# APIP, Methylthioribulose-1-phosphate dehydratase, Gallus gallus

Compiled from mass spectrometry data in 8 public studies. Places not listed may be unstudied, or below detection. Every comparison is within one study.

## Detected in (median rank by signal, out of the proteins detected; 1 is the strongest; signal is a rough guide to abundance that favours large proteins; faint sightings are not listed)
- liver [#1100 of 3300 (2 studies, 820 to 1300)]
- midbrain [#2000 of 5800 (1 study)]
- bursa of Fabricius (Gallus gallus with Reticuloendotheliosis virus) [#2600 of 5600 (1 study)]
- brain [#3000 of 6300 (1 study)]
- DT40 cells [#2800 of 5100 (2 studies, 2600 to 3000)]
- chondrogenic micromass culture [#3500 of 5900 (1 study)]

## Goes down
- day 15 vs day 1 of chondrogenic culture, in chondrogenic micromass cultures from chicken embryonic limb bud chondroprogenitor cells: 2.3x (n=3)